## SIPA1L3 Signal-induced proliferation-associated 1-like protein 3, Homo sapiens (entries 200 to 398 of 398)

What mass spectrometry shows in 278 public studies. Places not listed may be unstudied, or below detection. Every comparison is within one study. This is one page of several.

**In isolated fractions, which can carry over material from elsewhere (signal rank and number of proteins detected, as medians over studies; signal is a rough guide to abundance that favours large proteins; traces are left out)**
• PC-3 cells, membranes | rank 1400 of 4600 (1 study)
• A549 cells, early endosomes (Homo sapiens with Influenza A virus) | rank 1800 of 7400 (1 study)

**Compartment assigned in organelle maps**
• nucleus (UniProt gives apical cell membrane) | NCI-H2009 cells, CFBE41o- cells
• nucleosol (UniProt gives apical cell membrane) | HCC827 cells

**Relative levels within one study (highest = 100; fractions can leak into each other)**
• thyroid cancer cells 100, pleura cancer cell lines 92, kidney cancer cell lines 77, endometrium cancer cell lines 75, down to haematopoietic and lymphoid cancer cell lines 29
• HCC1419 cells 100, BT-20 cells 48, MDA-MB-157 cells 42, HCC1143 cells 34, down to HCC38 cells 24
• HT-29 cells 100, induced pluripotent stem cells 26, RKO cells 23
• foreskin fibroblasts 100, embryoid bodies 69, embryonic stem cells 57
• foreskin fibroblasts 100, embryonic stem cells 55, embryoid bodies 48
• Caki-2 cells 100, ACHN cells 12, A-498 cells 9
• COG-LL-356h cells 100, CCRF-SB cells 84, TMD5 cells 68, SUP-B15 cells 57, down to MOLT-13 cells 28
• SU.86.86 cells 100, TT cells 67, COR-L24 cells 4, KYSE-270 cells 2
• RPE1 cells 100, HCT116 cells 41, HEK293T cells 30, U2OS cells 23
• SW1990 cells 100, Panc 10.05 cells 48, PANC-1 cells 24, AsPC-1 cells 14, down to HPAC cells 8
• fractions of neural stem cells: nucleus 100, whole 32, cytosol 21

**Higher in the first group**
• human neural stem cells differentiated in culture for 14 days vs human neural stem cells in culture; 14 days of differentiation (PBS) vs undifferentiated: 2x (n=3)
• esophageal biopsies from humans; Barrett's esophagus vs normal esophagus: 5.2x (n=5)
• human HEK293T cells; NDUFAF1 knockout vs wild type: 3.7x (n=3)
• induced hepatocytes differentiated from human iPSCs in culture vs human induced pluripotent stem cells; induced hepatocytes vs iPSCs, both control: 2x (n=5)
• human hiPSC-derived Ngn2-induced neurons vs human hiPSCs; Ngn2-induced neurons (18 days) vs hiPSCs: 30x (n=2)
• H9 human embryonic stem cells differentiating into induced neurons by NGN2 induction; day 1 vs day 0 of neuronal differentiation: 1.7x (n=2)
• H9 human embryonic stem cells differentiating into induced neurons by NGN2 induction; day 2 vs day 0 of neuronal differentiation: 2.4x (n=2)
• H9 human embryonic stem cells differentiating into induced neurons by NGN2 induction; day 4 vs day 0 of neuronal differentiation: 2.8x (n=2)
• H9 human embryonic stem cells differentiating into induced neurons by NGN2 induction; day 6 vs day 0 of neuronal differentiation: 3.6x (n=2); this study has 3 more such comparisons
• human iPSC-derived cells carrying doxycycline-inducible NGN2, cultured feeder-free; day 7 of neuronal induction vs undifferentiated iPSCs: 1.7x (n=3)
• human induced pluripotent stem cells differentiated into keratinocytes in culture; passage 0 vs day 17 of differentiation: 1.6x (n=5)
• human KOLF2.1J iPSCs differentiated into neurons in culture; day 3 of neuronal differentiation vs undifferentiated iPSCs: 2.6x (n=5)
• human KOLF2.1J iPSCs differentiated into neurons in culture; day 7 of neuronal differentiation vs undifferentiated iPSCs: 4.9x (n=5)
• human KOLF2.1J iPSCs differentiated into neurons in culture; day 10 of neuronal differentiation vs undifferentiated iPSCs: 4.6x (n=5)
• human KOLF2.1J iPSCs differentiated into neurons in culture; day 14 of neuronal differentiation vs undifferentiated iPSCs: 3x (n=5); this study has 2 more such comparisons
• human jejunal enteroids derived from adult stem cells; apical-out suspension culture vs Matrigel culture, both in differentiation medium for 6 days: 11x (n=4)
• human K029A melanoma cells; pitavastatin plus GGPP vs pitavastatin alone, in BRAF-inhibitor resistant cells: 1.3x (n=3)
• human MCF10A cells; TGF-β1 (10 days) vs untreated: 1.4x (n=2)
• human MCF7 breast cancer cells; long-term estrogen-deprived (LTED) vs parental, both serum-starved and unstimulated: 2.2x (n=3)
• human MCF7 breast cancer cells; long-term estrogen-deprived (LTED) cells in their own estrogen-free medium vs parental cells in normal medium: 1.9x (n=3)
• human MIA PaCa-2 pancreatic cancer cells; hydroxychloroquine vs water control: quantified only in HCQ (n=3)
• human OV81.2 ovarian cancer cells; wheldone (1 µM, 24 h) vs DMSO: 1.7x (n=3)
• human PC3 prostate cancer cells vs human RWPE-1 benign prostate epithelial cells; PC3 prostate cancer cells vs benign RWPE-1 cells, both in MEM: 2.4x (n=3)
• human naive pluripotent stem cells differentiated in 2D culture toward trophectoderm; 2% DMSO vs N2B27 medium without DMSO: 1.6x

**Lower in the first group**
• human 1BR3-hTERT immortalized fibroblasts; 6 Gy irradiation (48 h) vs untreated, in PBRM1 knockout cells: 1.3x (n=2)
• human A549 lung adenocarcinoma cells; dexamethasone (1 µM, 48 h) vs untreated: 1.6x (n=4)
• primary normal human bronchial epithelial cells (NHBE) grown in culture; DZNep vs vehicle, SARS-CoV-2 infected: 1.5x (n=6)
• human Caco-2 cells; TNFa-mix vs untreated: 1.7x (n=6)
• human HEK293T cells; MG132 vs DMSO in cysteine-free medium: 1.6x (n=4)
• human HT-1080 cells; NCGC-6782 (1 µM, 24 h) vs DMSO: 1.6x (n=4)
• human hTERT RPE-1 retinal pigment epithelial cells; ionizing radiation-induced senescence vs proliferating cells: 2.3x (n=4)
• human induced pluripotent stem cells 201B7 vs human dermal fibroblasts HDF1388 in culture; iPSC 201B7 vs parental dermal fibroblasts: 1.6x (n=3)
• human K029A melanoma cells; pitavastatin (24 h) vs DMSO, in BRAF-inhibitor resistant cells: 1.3x (n=3)
• immortalized human KM155C25 skeletal muscle satellite cells; differentiation day 1 (24 h) vs proliferating myoblasts (day -1): 1.7x (n=3)
• immortalized human KM155C25 skeletal muscle satellite cells; differentiation day 2 (48 h) vs proliferating myoblasts (day -1): 2x (n=3)
• immortalized human KM155C25 skeletal muscle satellite cells; differentiation day 3 (72 h) vs proliferating myoblasts (day -1): 2.3x (n=3)
• immortalized human KM155C25 skeletal muscle satellite cells; differentiation day 4 (96 h) vs proliferating myoblasts (day -1): 2.3x (n=3)
• liver tissue from patients with hepatocellular carcinoma; hepatocellular carcinoma tumor vs adjacent non-tumor tissue: 5.2x (n=124)
• human MDA-MB-231 triple-negative breast cancer cells; cisplatin-resistant vs cisplatin-sensitive: 2.3x (n=3)
• human MDA-MB-231 breast cancer cells; palbociclib (7 days) vs DMSO, in serum-containing medium: 1.3x (n=2)
• human MDA-MB-231 breast cancer cells; palbociclib (7 days) vs DMSO, serum-free medium for the last 24 h: 1.3x (n=3)
• human NB1 neuroblastoma cells; ALKAL2 with lorlatinib vs ALKAL2 alone, 24 h: 1.5x (n=2)
• human PaTu-8902 pancreatic cancer cells; 5 uM brequinar (7 days) vs DMSO: 1.3x (n=3)
• human ReNcell neural stem cells differentiated into neurons; day 3 vs day 0 of neuronal induction, 2D culture: 1.5x (n=2)
• human ReNcell neural stem cells differentiated into neurons; day 3 vs day 0 of neuronal induction, 3D culture: 1.5x (n=2)
• human RPE1 cells arrested in G1 with palbociclib; palbociclib alone (enlarged) vs palbociclib plus Torin1 for 6 days: 1.4x (n=3)
• in vitro differentiated human SGBS adipocytes; 10 µM TBBPS vs DMSO (8 days): 1.5x (n=4)
• human UM-Chor1 chordoma cells expressing Cas9; TBXT-inhibiting DARPin D4 vs control DARPin E3_5, both with non-targeting sgRNA: 2.2x (n=3)
• human UM-Chor1 chordoma cells expressing Cas9; TBXT-inhibiting DARPin D4 vs control DARPin E3_5, both with IGFBP3 knockout: 1.9x (n=3)

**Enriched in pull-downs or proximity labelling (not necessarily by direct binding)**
• streptavidin pull-downs from human 16HBE bronchial epithelial cells; CAR-BirA BioID vs control construct: 56x (n=4)
• anti-HA pull-downs from human A549 cells expressing HA-tagged viral proteins; HA-SARS-CoV ORF9b pull-down vs control pull-down: 4.4x (n=4)
• anti-HA pull-downs from human cultured cells arrested in mitosis with nocodazole and treated with BI-2536; PLK1-3HA pull-down vs control pull-down: 7.7x (n=6)
• UV-crosslinked human HCT116 cells, RNA-crosslinked proteins released by targeted RNase H digestion; RNase H digestion of 28S rRNA vs no RNase H: 5.9x (n=5)
• streptavidin pull-downs from human Flp-In T-REx HEK293 cells expressing BirA* fusion proteins, treated with tetracycline and biotin; EPHB6-BirA*-FLAG pull-down vs YFP-BirA*-FLAG control: quantified only in EPHB6 bait (n=3)
• streptavidin pull-downs from human HEK293T cells; miniTurbo-CSNK1G1 (30 min biotin) vs miniTurbo-V5 alone (60 min biotin): quantified only in CK1γ1 bait (n=3)
• streptavidin pull-downs from human HEK293T cells; miniTurbo-CSNK1G3 (30 min biotin) vs miniTurbo-V5 alone (60 min biotin): quantified only in CK1γ3 bait (n=3)
• streptavidin pull-downs of APEX2-labelled proteins from human HEK293T cells expressing APEX2 fusion constructs; ZFP36L1 zinc-finger mutant-APEX2 pull-down vs GFP-APEX2 control: 2.4x (n=3)
• anti-FLAG pull-downs from human HEK293T cells; RPL19-9xFLAG pull-down vs parental HEK293T pull-down: 2.3x (n=4)
• streptavidin pull-downs of biotinylated proteins from human HEK293 T-REx cells expressing miniTurboID-V5; PRICKLE3 miniTurboID vs miniTurboID alone: 4.4x (n=5)
• streptavidin pull-downs from human HLF hepatocellular carcinoma cells expressing doxycycline-induced BirA-tagged proteins; BirA-alpha-catenin pull-down vs BirA empty vector: quantified only in BirA-CTNNA1 (n=3)
• streptavidin BioID pull-downs from human LX-2 hepatic stellate cells; BirA-TAZ pull-down vs BirA empty: quantified only in BirA-TAZ (n=3)
• XO44 probe pull-downs from human MV4-11 cells; 1 µM XO44 probe vs no probe (DMSO only): quantified only in Probe only (n=2)

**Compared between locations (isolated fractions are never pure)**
• Homo sapiens A549 cells; late vs early endosomes, infected without amphotericin B: 3.7x lower (n=3)
• Homo sapiens CD4+ T cells; nucleus vs cytosol, resting cells: 2.1x higher (n=3)
• Homo sapiens; foreskin fibroblasts vs H9 embryonic stem cells: 1.7x higher (n=3)
• Homo sapiens; foreskin fibroblasts vs HS980 embryonic stem cells: 1.8x higher (n=3)
• Homo sapiens foreskin fibroblasts; nuclear vs cytoplasmic fraction, mock-infected: 3.2x higher (n=3)
• Homo sapiens; HT-29 cells vs iPSCs: 3.9x higher (n=3)
• Homo sapiens; hiPS cells vs HEK293 cells, both carrying inducible KRAB-dCas9: 30x higher (n=3)
• Homo sapiens iPSC-derived cortical neurons; neurites vs somata, wild-type ZNF804A: 1.7x higher (n=5)
• human neural stem cells; nucleus vs whole cell input: 2.7x higher (n=4)
• human neural stem cells; nucleus vs cytosol: 4.3x higher (n=4)
• Homo sapiens; islets vs exocrine tissue, non-pregnant: 2.4x higher (n=6)

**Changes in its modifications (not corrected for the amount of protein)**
• S100 phosphorylation (O60292): human BT-474 cells; 10% serum (10 min) vs untreated: 2.1x lower (n=4)
• S100 phosphorylation (O60292): human NCI-H358 lung cancer cells; MRTX1257 (24 h) vs DMSO: 1.4x higher (n=4)
• S100 phosphorylation (O60292): human HaCaT cells; 10% serum (10 min) vs untreated: 2.6x lower (n=4)
• S100 phosphorylation (O60292): human OVCAR5 ovarian cancer cells; cisplatin for 24 h vs untreated, V5-CT45 cells: 4x higher (n=4)
• S100 phosphorylation (O60292): human OVCAR-8 ovarian cancer cells; brigatinib (2.5 µM, 24 h) vs untreated: 1.7x higher (n=3)
• S100 phosphorylation (O60292): human PANC-1 pancreatic carcinoma cells; vvDD-IL2 vaccinia virus infection vs mock: 1.4x lower (n=4)
• S100 phosphorylation (O60292): human retinal pigment epithelial cells; okadaic acid vs untreated: 1.9x higher (n=3)
• S100 phosphorylation (O60292): human RPE1 epithelial cells; DYRK1B-SFB overexpression (doxycycline, 36 h) vs DYRK1B control line: 1.5x higher (n=2)
• S100 phosphorylation (O60292): human RPE-1 retinal pigment epithelial cells; DYRK1A(WT)-SFB overexpression vs parental: 1.5x higher (n=4)
• S100 phosphorylation (O60292): human RPE-1 retinal pigment epithelial cells; kinase-dead DYRK1A(K188R)-SFB vs wild-type DYRK1A-SFB overexpression: 4.4x lower (n=4)
• S1111 phosphorylation (O60292): human cardiac myocytes (HCM) in culture; 10% serum (10 min) vs untreated: 7.9x higher (n=4)
• S1135 phosphorylation (O60292): human cardiac myocytes (HCM) in culture; 10% serum (10 min) vs untreated: 9.7x higher (n=4)
• S1135 phosphorylation (O60292): human DLD-1 cells; 10% serum (10 min) vs untreated: 2x higher (n=4)
• S1135 phosphorylation (O60292): human HepG2 cells; 10% serum (10 min) vs untreated: 8.4x higher (n=4)
• S1135 phosphorylation (O60292): human ML-1 cells; 10% serum (10 min) vs untreated: 4.1x higher (n=4)
• S1144 phosphorylation (O60292): human A549 cells; HBSS starvation (1 h) vs fed DMEM: 2x lower (n=6)
• S1158 phosphorylation (O60292): human cardiac myocytes (HCM) in culture; 10% serum (10 min) vs untreated: 11x lower (n=4)
• S1160 phosphorylation (O60292): human cardiac myocytes (HCM) in culture; 10% serum (10 min) vs untreated: 5.5x higher (n=4)
• S1160 phosphorylation (O60292): human DLD-1 cells; 10% serum (10 min) vs untreated: 1.6x higher (n=4)
• S1160 phosphorylation (O60292): human HepG2 cells; 10% serum (10 min) vs untreated: 7.2x higher (n=4)
• S1160 phosphorylation (O60292): human ML-1 cells; 10% serum (10 min) vs untreated: 3.3x higher (n=4)
• S1233 phosphorylation (O60292): human BL-2 Burkitt lymphoma cells; 30 min anti-IgM stimulation vs unstimulated, both with DMSO solvent: 2x higher (n=2)
• S1233 phosphorylation (O60292): human cardiac myocytes (HCM) in culture; 10% serum (10 min) vs untreated: 19x higher (n=4)
• S1233 phosphorylation (O60292): human ML-1 cells; 10% serum (10 min) vs untreated: 10x higher (n=4)
• S1254 phosphorylation (O60292): human NCI-H358 lung cancer cells; MRTX1257 (72 h) vs DMSO: 2.4x higher (n=4)
• S1254 phosphorylation (O60292): human OVCAR-8 ovarian cancer cells; brigatinib (2.5 µM, 24 h) vs untreated: 1.6x higher (n=3)
• S1254 phosphorylation (O60292): human pluripotent stem cells differentiating into cerebral organoids; 8 days vs 0 min of differentiation: 1.3x higher (n=4)
• S1364 phosphorylation (O60292): human OVCAR5 ovarian cancer cells; cisplatin for 24 h vs untreated, V5 control cells: 1.5x lower (n=4)
• S1364 phosphorylation (O60292): human OVCAR5 ovarian cancer cells; cisplatin for 24 h vs untreated, V5-CT45 cells: 1.9x lower (n=4)
• S1364 phosphorylation (O60292): human retinal pigment epithelial cells; USP7 inhibitor (4 h) vs untreated: 1.3x higher (n=2)
• S1364 phosphorylation (O60292): human RPE1 epithelial cells; DYRK1B-SFB overexpression (doxycycline, 36 h) vs DYRK1B control line: 1.4x higher (n=2)
• S1364 phosphorylation (O60292): human RPE-1 retinal pigment epithelial cells; kinase-dead DYRK1A(K188R)-SFB vs wild-type DYRK1A-SFB overexpression: 1.7x lower (n=4)
• S1364 phosphorylation (O60292): differentiated human SGBS adipocytes at day 12; 2 µM rosiglitazone vs solvent control: 1.7x lower (n=4)
• S1364 phosphorylation (O60292): differentiated human SGBS adipocytes at day 12 vs human SGBS preadipocytes; differentiated adipocytes (solvent) vs preadipocytes: 2.7x lower (n=4)
• S1364 phosphorylation (O60292): human skin-derived mast cells cultured from skin; SCF (8 min) vs untreated: 2.4x lower (n=3)
• S1364 phosphorylation (O60292): human skin-derived mast cells cultured from skin; SCF (30 min) vs untreated: 2x lower (n=3)
• S1364 phosphorylation (O60292): human skin-derived mast cells cultured from foreskin tissue; SCF (8 min) vs untreated: 2.4x lower (n=3)
• S1364 phosphorylation (O60292): human skin-derived mast cells cultured from foreskin tissue; SCF (30 min) vs untreated: 2x lower (n=3)
• S1364 phosphorylation (O60292): human pluripotent stem cells differentiating into cerebral organoids; 8 days vs 0 min of differentiation: 1.3x higher (n=4)
• S1364 phosphorylation (O60292): human SW837 colorectal cancer cells; MRTX1257 (72 h) vs DMSO: 1.3x higher (n=4)
• S1382 phosphorylation (O60292): human BT-474 cells; 10% serum (10 min) vs untreated: 2.5x higher (n=4)
• S1382 phosphorylation (O60292): human cardiac myocytes (HCM) in culture; 10% serum (10 min) vs untreated: 3.9x higher (n=4)
• S1382 phosphorylation (O60292): human DLD-1 cells; 10% serum (10 min) vs untreated: 8.3x higher (n=4)
• S1382 phosphorylation (O60292): human HaCaT cells; 10% serum (10 min) vs untreated: 23x higher (n=4)
• S1382 phosphorylation (O60292): human HepG2 cells; 10% serum (10 min) vs untreated: 63x higher (n=4)
• S1382 phosphorylation (O60292): human MIA PaCa-2 cells; 10% serum (10 min) vs untreated: 3.4x higher (n=4)
• S1382 phosphorylation (O60292): human ML-1 cells; 10% serum (10 min) vs untreated: 8.1x higher (n=4)
• S1382 phosphorylation (O60292): human RPE-1 retinal pigment epithelial cells; DYRK1A(WT)-SFB overexpression vs parental: 2.1x lower (n=4)
• S1382 phosphorylation (O60292): human RPE-1 retinal pigment epithelial cells; kinase-dead DYRK1A(K188R)-SFB vs wild-type DYRK1A-SFB overexpression: 1.8x higher (n=4)
• S142 phosphorylation (O60292): human BL-2 Burkitt lymphoma cells; 30 min anti-IgM stimulation vs unstimulated, both with DMSO solvent: 2x higher (n=2)
• S1420 phosphorylation (O60292): human ML-1 cells; 10% serum (10 min) vs untreated: 16x higher (n=4)
• S1433 phosphorylation (O60292): human BT-474 cells; 10% serum (10 min) vs untreated: 2.1x higher (n=4)
• S1433 phosphorylation (O60292): human ML-1 cells; 10% serum (10 min) vs untreated: 13x higher (n=4)
• S1440 phosphorylation (O60292): human A549 cells; HBSS starvation (1 h) vs fed DMEM: 5.1x lower (n=6)
• S1440 phosphorylation (O60292): human A549 cells; rapamycin (1 h) vs untreated in DMEM: 4.6x lower (n=6)
• S1440 phosphorylation (O60292): human HaCaT cells; 10% serum (10 min) vs untreated: 6.2x higher (n=4)
• S1440 phosphorylation (O60292): human HepG2 cells; 10% serum (10 min) vs untreated: 5.4x higher (n=4)
• S146 phosphorylation (O60292): human BT-474 cells; 10% serum (10 min) vs untreated: 3.9x lower (n=4)
• S146 phosphorylation (O60292): human ML-1 cells; 10% serum (10 min) vs untreated: 13x lower (n=4)
• S146 phosphorylation (O60292): human RPE1 epithelial cells; DYRK1B-SFB overexpression (doxycycline, 36 h) vs DYRK1B control line: 1.5x higher (n=2)
• S146 phosphorylation (O60292): differentiated human SGBS adipocytes at day 12 vs human SGBS preadipocytes; differentiated adipocytes (solvent) vs preadipocytes: 34x lower (n=4)
• S1534 phosphorylation (O60292): human DLD-1 cells; 10% serum (10 min) vs untreated: 17x lower (n=4)
• S1534 phosphorylation (O60292): human OVCAR5 ovarian cancer cells; cisplatin for 24 h vs untreated, V5 control cells: 1.8x lower (n=4)
• S1534 phosphorylation (O60292): human retinal pigment epithelial cells; USP7 inhibitor (4 h) vs untreated: 1.5x higher (n=2)
• S1544 phosphorylation (O60292): differentiated human SGBS adipocytes at day 12 vs human SGBS preadipocytes; differentiated adipocytes (solvent) vs preadipocytes: 2.9x lower (n=4)
• S1544 phosphorylation (O60292): human SW-480 colorectal adenocarcinoma cells; LB-100 (4 µM, 12 h) vs untreated: 1.9x lower (n=4)
• S1547 phosphorylation (O60292): human OVCAR5 ovarian cancer cells; cisplatin for 24 h vs untreated, V5-CT45 cells: 1.5x higher (n=4)
• S1547 phosphorylation (O60292): human RPE-1 retinal pigment epithelial cells; DYRK1A(WT)-SFB overexpression vs parental: 1.4x lower (n=4)
• S1550 phosphorylation (O60292): human 59M ovarian cancer cells; CT45 siRNA vs control siRNA, untreated: 1.7x higher (n=4)
• S1559 phosphorylation (O60292): human BT-474 cells; 10% serum (10 min) vs untreated: 1.8x lower (n=4)
• S158 phosphorylation (O60292): human cardiac myocytes (HCM) in culture; 10% serum (10 min) vs untreated: 1.7x lower (n=4)
• S158 phosphorylation (O60292): human NCI-H358 lung cancer cells; MRTX1257 (72 h) vs DMSO: 1.3x higher (n=4)
• S158 phosphorylation (O60292): human HaCaT cells; 10% serum (10 min) vs untreated: 2.8x lower (n=4)
• S158 phosphorylation (O60292): human MCF7 breast cancer cells; tamoxifen-resistant (TAMR) vs parental, both serum-starved and unstimulated: 4.8x lower (n=3)
• S158 phosphorylation (O60292): human MIA PaCa-2 pancreatic cancer cells; MRTX1257 (24 h) vs DMSO: 1.4x lower (n=4)
• S1617 phosphorylation (O60292): human ML-1 cells; 10% serum (10 min) vs untreated: 22x higher (n=4)
• S1619 phosphorylation (O60292): human ML-1 cells; 10% serum (10 min) vs untreated: 28x lower (n=4)
• S17 phosphorylation (O60292): human RPE-1 retinal pigment epithelial cells; DYRK1A(WT)-SFB overexpression vs parental: 1.9x lower (n=4)
• S170 phosphorylation (O60292): human DLD-1 cells; 10% serum (10 min) vs untreated: 77x higher (n=4)
• S172 phosphorylation (O60292): human OVCAR5 ovarian cancer cells; cisplatin for 24 h vs untreated, V5 control cells: 1.6x lower (n=4)
• S172 phosphorylation (O60292): human OVCAR5 ovarian cancer cells; cisplatin for 24 h vs untreated, V5-CT45 cells: 1.9x lower (n=4)
• S172 phosphorylation (O60292): human PANC-1 pancreatic carcinoma cells; vvDD-IL2 vaccinia virus infection vs mock: 1.3x lower (n=4)
• S172 phosphorylation (O60292): differentiated human SGBS adipocytes at day 12 vs human SGBS preadipocytes; differentiated adipocytes (solvent) vs preadipocytes: quantified only in preadipocytes (n=4)
• S300 phosphorylation (O60292): human ML-1 cells; 10% serum (10 min) vs untreated: 1.8x higher (n=4)
• S317 phosphorylation (O60292): human pancreatic ductal adenocarcinoma cells; copanlisib (24 h) vs vehicle control (24 h): 2.4x lower (n=3)
• S391 phosphorylation (O60292): human BL-2 Burkitt lymphoma cells; 30 min anti-IgM stimulation vs unstimulated, both with DMSO solvent: 1.9x higher (n=2)
• S391 phosphorylation (O60292): human BT-474 cells; 10% serum (10 min) vs untreated: 2x lower (n=4)
• S391 phosphorylation (O60292): human ML-1 cells; 10% serum (10 min) vs untreated: 2.9x higher (n=4)
• S401 phosphorylation (O60292): human cardiac myocytes (HCM) in culture; 10% serum (10 min) vs untreated: 2.2x lower (n=4)
• S401 phosphorylation (O60292): human ML-1 cells; 10% serum (10 min) vs untreated: 1.7x lower (n=4)
• S401 phosphorylation (O60292): human PANC-1 pancreatic carcinoma cells; vvDD-IL2 vaccinia virus infection vs mock: 1.3x lower (n=4)
• S401 phosphorylation (O60292): human RPE1 epithelial cells; DYRK1B-SFB overexpression (doxycycline, 36 h) vs DYRK1B control line: 2.2x lower (n=2)
• S401 phosphorylation (O60292): human skin-derived mast cells cultured from skin; SCF (30 min) vs untreated: 1.6x lower (n=3)
• S401 phosphorylation (O60292): human skin-derived mast cells cultured from foreskin tissue; SCF (30 min) vs untreated: 1.6x lower (n=3)
• S97 phosphorylation (O60292): human BT-474 cells; 10% serum (10 min) vs untreated: 13x higher (n=4)
• S97 phosphorylation (O60292): human cardiac myocytes (HCM) in culture; 10% serum (10 min) vs untreated: 15x higher (n=4)
• S97 phosphorylation (O60292): human DLD-1 cells; 10% serum (10 min) vs untreated: 5.7x higher (n=4)
• S97 phosphorylation (O60292): human ML-1 cells; 10% serum (10 min) vs untreated: 22x higher (n=4)
• S97 phosphorylation (O60292): human retinal pigment epithelial cells; okadaic acid vs untreated: 1.5x higher (n=3)
• T1069 phosphorylation (O60292): human cardiac myocytes (HCM) in culture; 10% serum (10 min) vs untreated: 13x higher (n=4)
• T1069 phosphorylation (O60292): human ML-1 cells; 10% serum (10 min) vs untreated: 13x higher (n=4)
• T1163 phosphorylation (O60292): human BT-474 cells; 10% serum (10 min) vs untreated: 3.3x higher (n=4)
• T1387 phosphorylation (O60292): human DLD-1 cells; 10% serum (10 min) vs untreated: 2.3x lower (n=4)
• T1387 phosphorylation (O60292): human HaCaT cells; 10% serum (10 min) vs untreated: 17x lower (n=4)
• T1387 phosphorylation (O60292): human ML-1 cells; 10% serum (10 min) vs untreated: 19x lower (n=4)
• T1418 phosphorylation (O60292): human PANC-1 pancreatic carcinoma cells; vvDD-IL2 vaccinia virus infection vs mock: 1.5x higher (n=4)
• T1542 phosphorylation (O60292): human retinal pigment epithelial cells; okadaic acid vs untreated: 1.8x higher (n=3)
• T1702 phosphorylation (O60292): human RPE-1 retinal pigment epithelial cells; kinase-dead DYRK1A(K188R)-SFB vs wild-type DYRK1A-SFB overexpression: 2.5x lower (n=4)
• T1703 phosphorylation (O60292): human cardiac myocytes (HCM) in culture; 10% serum (10 min) vs untreated: 27x lower (n=4)
• T1705 phosphorylation (O60292): human RPE1 epithelial cells; DYRK1B-SFB overexpression (doxycycline, 36 h) vs DYRK1B control line: 1.3x higher (n=2)
• Y1316 phosphorylation (O60292): human BT-474 cells; 10% serum (10 min) vs untreated: 4.7x lower (n=4)